# Trifunctional enzyme subunit beta, mitochondrial (G1SCE7), Oryctolagus cuniculus

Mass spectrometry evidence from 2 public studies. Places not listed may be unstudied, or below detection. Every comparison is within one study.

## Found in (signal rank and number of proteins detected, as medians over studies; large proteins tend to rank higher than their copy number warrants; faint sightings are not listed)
- heart left ventricle — rank 120 of 4300 (1 study)
- liver (Oryctolagus cuniculus with Rabbit haemorrhagic disease virus) — rank 190 of 1200 (1 study)
- liver — rank 210 of 1100 (1 study)